Title: LOC100284953 (Galactokinase), Zea mays [A0A804M6R8]

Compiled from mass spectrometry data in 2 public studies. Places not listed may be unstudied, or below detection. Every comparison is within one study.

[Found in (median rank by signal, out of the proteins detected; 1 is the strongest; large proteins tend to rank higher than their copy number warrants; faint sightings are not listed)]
- root — rank 1900 of 5200 (1 study)

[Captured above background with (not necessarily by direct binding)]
- BAM1D-TurboID pull-down vs LTI6A-TurboID control pull-down — streptavidin pull-downs from shoot apices of maize plants treated with biotin — quantified only in BAM1D-Turbo (n=3)
- BAM1D-TurboID pull-down vs non-transgenic pull-down — streptavidin pull-downs from shoot apices of maize plants treated with biotin vs streptavidin pull-downs from shoot apices of maize non-transgenic plants treated with biotin — quantified only in BAM1D-Turbo (n=3)